Mus musculus Tspo – Translocator protein

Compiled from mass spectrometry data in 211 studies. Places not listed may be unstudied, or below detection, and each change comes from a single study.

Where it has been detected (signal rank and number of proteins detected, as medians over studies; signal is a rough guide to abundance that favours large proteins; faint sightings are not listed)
adipose tissue  rank 130 of 6500 (1 study)
superior mesenteric artery  rank 180 of 2400 (1 study)
Hoxb8-derived neutrophils  rank 320 of 3900 (1 study)
blood myeloid cells  rank 460 of 6000 (1 study)
cultured microglia  rank 590 of 7000 (1 study)
spinal cord macrophages  rank 680 of 8400 (1 study)
brown adipose tissue  rank 530 of 4300 (9 studies, middle half 360 to 750)
EpH4 cells  rank 400 of 1800 (1 study)
subcutaneous white adipose tissue  rank 880 of 6900 (2 studies, 620 to 1100)
hematopoietic progenitor cells  rank 920 of 6600 (1 study)
C2C12 myotubes  rank 760 of 3700 (4 studies, 720 to 1400)
visceral adipose tissue  rank 1200 of 8700 (1 study)
intestinal epithelial cells  rank 1100 of 7300 (1 study)
subcutaneous adipose tissue  rank 1200 of 8700 (1 study)
gonadal white adipocytes  rank 1200 of 7600 (1 study)
kidney tubules  rank 1100 of 6600 (1 study)
thoracic aorta  rank 1300 of 7900 (1 study)
lymph node fibroblastic reticular cells  rank 780 of 2800 (1 study)
pancreatic cancer cells  rank 1300 of 7100 (1 study)
LM3 cells  rank 1200 of 5800 (1 study)
epididymal white adipose tissue  rank 1300 of 6200 (3 studies, 560 to 1500)
aorta  rank 1100 of 4200 (2 studies, 200 to 2000)
granulosa cells  rank 950 of 3200 (1 study)
small cell lung cancer cells  rank 1300 of 5700 (1 study)
C2C12 cells  rank 1400 of 6100 (2 studies, 640 to 2100)
bone marrow-derived macrophages  rank 1400 of 6300 (3 studies, 840 to 1700)
hepatoma cells  rank 1700 of 8600 (1 study)
aortic root  rank 1000 of 2400 (1 study)
back skin dermis  rank 900 of 1900 (1 study)
ear dermis  rank 920 of 2000 (1 study)
kidney  rank 1600 of 5500 (14 studies, middle half 1300 to 2600)
CD8+ T cells  rank 1900 of 6700 (5 studies, 990 to 3700)
reprogrammed hepatocytes  rank 1400 of 3800 (1 study)
marginal zone B cells  rank 1600 of 4900 (1 study)
splenic marginal zone B cells  rank 1600 of 4900 (1 study)
synovial fluid  rank 1000 of 2000 (1 study)
ovary  rank 1900 of 6900 (2 studies, 1700 to 2200)
quadriceps muscle  rank 1600 of 4700 (2 studies, 570 to 2700)
AML cells  rank 1800 of 5600 (1 study)
kidney cortex  rank 1000 of 1700 (1 study)
lung  rank 2000 of 6300 (9 studies, middle half 1200 to 3500)
spleen  rank 2300 of 8100 (7 studies, 1400 to 5600)
bone marrow neutrophils  rank 1700 of 4100 (2 studies, 1600 to 1800)
forepaw  rank 1600 of 3500 (1 study)
preosteoclasts  rank 2000 of 5600 (1 study)
colon (Mus musculus with Citrobacter rodentium)  rank 1800 of 4700 (1 study)
liver  rank 2000 of 5700 (36 studies, middle half 1500 to 2800)
intestine  rank 2400 of 8000 (1 study)
IMG microglial cells  rank 2400 of 7700 (2 studies, 2100 to 2700)
colon epithelial cells  rank 1700 of 3900 (2 studies, 1200 to 2200)
CD4+ T cells  rank 2200 of 6500 (4 studies, 1200 to 3000)
bEnd.3 cells  rank 2100 of 5300 (2 studies, 1400 to 2700)
embryonic fibroblasts  rank 2300 of 6400 (10 studies, middle half 1900 to 2800)
brain endothelial cells  rank 2200 of 5500 (3 studies, 1000 to 3500)
soleus muscle  rank 2100 of 5100 (2 studies, 1900 to 2400)
heart  rank 2200 of 5500 (7 studies, 1800 to 3800)
thymus  rank 2700 of 7900 (2 studies, 1600 to 3700)
naive CD4+ T cells  rank 1900 of 3800 (2 studies, 1600 to 2100)
muscle stem cells  rank 2500 of 6900 (1 study)
intestinal organoids  rank 2200 of 5300 (2 studies, 2000 to 2500)
colon  rank 2000 of 3900 (5 studies, 1600 to 5200)
AML12 cells  rank 2100 of 4100 (3 studies, 1400 to 2100)
immortalized bone marrow-derived macrophages  rank 2300 of 5100 (1 study)
stomach  rank 2900 of 8000 (2 studies, 1900 to 3900)
skeletal muscle  rank 2200 of 4600 (3 studies, 1600 to 4800)
right ventricle  rank 2300 of 4900 (1 study)
cardiomyocytes  rank 2500 of 5500 (1 study)
microglia  rank 2600 of 6000 (5 studies, 120 to 3700)
left ventricle  rank 2400 of 4800 (3 studies, 2300 to 2600)
bone marrow inflammatory monocytes  rank 2900 of 6700 (1 study)
pericytes  rank 2500 of 5000 (1 study)
primary myoblasts  rank 2300 of 4100 (1 study)
bone marrow monocytes  rank 2300 of 4100 (1 study)
BV-2 cells  rank 2800 of 6200 (3 studies, 2500 to 3900)
cecum  rank 2300 of 4200 (1 study)
cortical thymic epithelial cells  rank 2000 of 2900 (1 study)
hepatocytes  rank 3400 of 7700 (2 studies, 1900 to 5000)
T cells  rank 2900 of 5700 (2 studies, 2100 to 3800)
lineage-negative bone marrow cells  rank 2500 of 4000 (1 study)
pancreas  rank 3400 of 7400 (2 studies, 3100 to 3800)
lung neutrophils  rank 2500 of 3800 (1 study)
cytotoxic T cells  rank 3400 of 6800 (2 studies, 3100 to 3700)
lymph node T cells  rank 3500 of 7000 (1 study)
immortalized macrophages  rank 3000 of 4900 (1 study)
Th2 cells  rank 3700 of 7100 (1 study)
naive CD8+ T cells  rank 3000 of 4300 (1 study)
fibroblasts  rank 3700 of 6400 (2 studies, 2300 to 5000)
Ba/F3 cells  rank 3800 of 5700 (1 study)
kidney glomerulus  rank 4800 of 8800 (1 study)
testis  rank 4600 of 7800 (2 studies, 4400 to 4800)
cardiac outflow tract  rank 4200 of 6200 (1 study)
Hepa 1-6 cells  rank 4800 of 7800 (1 study)
forebrain  rank 4900 of 7600 (1 study)

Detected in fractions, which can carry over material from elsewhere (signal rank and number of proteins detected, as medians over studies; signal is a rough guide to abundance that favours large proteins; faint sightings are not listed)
brown adipocytes, mitochondria  rank 140 of 3200 (1 study)
tail tendon, soluble fraction  rank 360 of 2600 (1 study)
lung, integral membranes  rank 340 of 2200 (1 study)
spleen, integral membranes  rank 360 of 2200 (1 study)
brown adipose tissue, mitochondria  rank 420 of 1500 (3 studies, 300 to 1300)
urinary bladder, integral membranes  rank 480 of 1800 (1 study)
kidney, integral membranes  rank 510 of 1700 (1 study)
small intestinal epithelial cells, membranes  rank 1000 of 6400 (1 study)
bone marrow, membranes  rank 1200 of 8500 (1 study)
liver, membranes  rank 910 of 3400 (1 study)
C2C12 cells, nucleus  rank 1700 of 5800 (1 study)
gonadal white adipocytes, culture medium  rank 2000 of 6900 (1 study)

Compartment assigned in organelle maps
mitochondrion  liver

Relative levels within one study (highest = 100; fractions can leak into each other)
kidney 100, lung 65, spleen 32
fractions of 4T1 cells: motile vesicles 100, blebbisomes 62, 2800 g pellet 28, large extracellular vesicles 15

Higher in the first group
MYCi361 vs untreated, both activated [primary B cells from mouse lymph nodes]: 1.8× (n=3)
activated vs naive [primary B cells from mouse lymph nodes]: 3.6× (n=3)
anti-CD40 (40 h) vs naive [B cells purified from lymph nodes of adult C57BL/6 mice]: 5.5× (n=3)
Compound 27 Elovl1 inhibitor (7 days) vs vehicle [membrane fraction of bone marrow cells from INR leukemic mice co-cultured with bone marrow endothelial cells]: 1.7× (n=3)
LPS (24 h) vs untreated, wild type [bone marrow-derived macrophages from mice]: quantified only in WT LPS 24h (n=3)
LPS (48 h) vs untreated, wild type [bone marrow-derived macrophages from mice]: quantified only in WT LPS 48h (n=3)
epithelial Dhps deletion vs floxed control, both infected with Citrobacter rodentium [isolated colonic epithelial cells of mice]: 1.5× (n=3)
day 3 vs day 0 of reprogramming, CYLD-deficient [mouse embryonic fibroblasts and early iPSC colonies during reprogramming with Yamanaka factors]: 1.8× (n=3)
Mterf4 knockout vs control [Percoll-purified mitochondria from hearts of mice]: quantified only in Mterf4 KO (n=4)
Lrpprc knockout vs control at 7 weeks of age [Percoll-purified mitochondria from hearts of mice]: 1.9× (n=4)
day 4 neutrophils vs day 0 progenitors, control cells [neutrophils differentiated from mouse Hoxb8 cells for 4 days vs mouse Hoxb8 cell-derived progenitors, before differentiation]: 16× (n=3)
4 weeks vs 1 week of age [kidney of C57BL/6J mice]: 3.7× (n=10)
NPLC0393 vs no NPLC0393, both with CCl4 [liver of male C57BL/6 mice]: 1.6× (n=3)
IMT vs vehicle, both on a chow diet [liver tissue of adult male C57BL/6N mice on a chow diet]: 1.5× (n=3)
IMT vs vehicle, both on a chow diet [ultrapure mitochondria isolated from liver of adult male C57BL/6N mice on a chow diet]: 1.9× (n=3)
Neisseria OMVs (50 µg/mL, 24 h) vs PBS [mouse macrophages in culture]: 2× (n=3)
APP NL-G-F knock-in vs wild type, 6 months old [CD11b-positive microglia isolated from cerebrum of mice]: 1.6× (n=3)
ERK inhibitor (24 h) vs DMSO [primary myoblasts isolated from mouse gastrocnemius muscle and expanded in culture]: 2.7× (n=3)
IFN-γ activation vs resting [phagosomes isolated from RAW264.7 mouse macrophages]: quantified only in IFN-γ (n=3)
zileuton vs vehicle gel, both with imiquimod [back skin of adult mice]: 2.2× (n=6)
cligosiban vs vehicle gel, both with imiquimod [back skin of adult mice]: 2.3× (n=6)
anti-IL-17RA antibody vs vehicle gel, both with imiquimod [back skin of adult mice]: 2.5× (n=6)

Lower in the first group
FOXK1 overexpression vs empty vector, both activated with CD3/CD28 for 48 h [primary CD4+ T cells from mice transduced with a Foxk1 vector vs primary CD4+ T cells from mice transduced with an empty vector]: 1.7× (n=4)
CD3/CD28 activation for 48 h vs non-stimulated, empty vector [primary CD4+ T cells from mice transduced with an empty vector]: 1.6× (n=4)
SGC-0946 vs DMSO [mouse CD8 T cells activated and expanded in culture for 8 days]: 2× (n=4)
CD3/CD28 stimulation for 48 h vs not stimulated, Foxk1 knockout [CD8+ T cells from wild-type mice]: 3.4× (n=4)
DSS colitis day 10 vs healthy [decellularized extracellular matrix of colon from mice]: 2.4× (n=5)
Usp30 knockout vs wild type, IL-2 maintained [in vitro activated cytotoxic T lymphocytes from mouse, maintained in IL-2]: 2.7× (n=4)
Usp30 knockout vs wild type, both restimulated with anti-CD3 for 4.5 h [in vitro activated cytotoxic T lymphocytes from mouse, maintained in IL-2]: 2.9× (n=4)
CYLD-deficient vs wild-type, day 4 of reprogramming [mouse embryonic fibroblasts and early iPSC colonies during reprogramming with Yamanaka factors]: 1.5× (n=3)
4 weeks high-fat diet then 4 weeks chow vs 8 weeks regular chow [epididymal visceral white adipose tissue of mice]: 3.8× (n=5)
LPS (6 h) vs untreated [immortalized mouse macrophages (wild type)]: 2.7× (n=3)
LPS (24 h) vs untreated [immortalized mouse macrophages (wild type)]: 2× (n=3)
LPS (6 h) vs untreated, in MARCKS knockout cells [immortalized mouse macrophages with CRISPR MARCKS knockout]: 2× (n=3)
LPS (24 h) vs untreated, in MARCKS knockout cells [immortalized mouse macrophages with CRISPR MARCKS knockout]: 2.3× (n=3)
bleomycin vs saline, in Vcan heterozygous mice [lung tissue of mice]: 2.3× (n=3)
bleomycin (21 days) vs PBS, in wild type [lung of adult C57BL/6J mice]: 1.3× (n=3)
smooth muscle-specific LRP1 knockout vs wild type [superior mesenteric artery of 14-week-old mice]: 2.2× (n=4)
high-fat diet vs control diet [visceral white adipose tissue of adult male C57BL/6 mice]: 2.7× (n=6)

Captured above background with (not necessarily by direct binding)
Twinkle-K320E-APEX2 vs empty vector [APEX2 proximity-labelling streptavidin pull-downs from mouse C2C12 myoblasts]: 2.2× (n=3)

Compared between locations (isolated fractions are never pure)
MoVes vs small EVs [extracellular vesicles from mouse 4T1 breast cancer cells]: quantified only in MoVes (n=3)
MoVes vs large EVs [extracellular vesicles from mouse 4T1 breast cancer cells]: 4.8× higher (n=3)
isolated brain endothelial cells vs full brain tissue [Mus musculus]: 2.7× higher (n=4)
cTECs vs mTECs [Mus musculus]: 1.7× lower (n=3)
Lgr5-high cells vs Lgr5-low cells [Mus musculus]: 2.2× higher (n=12)
lobule layer 8 vs lobule layer 1 [hepatocytes sorted by CD73 and E-cadherin from mouse liver]: 2.1× lower (n=5)
lung vs liver [Mus musculus membranes]: 3.8× lower (n=3)
thymus vs spleen [Mus musculus]: quantified only in spleen (n=3)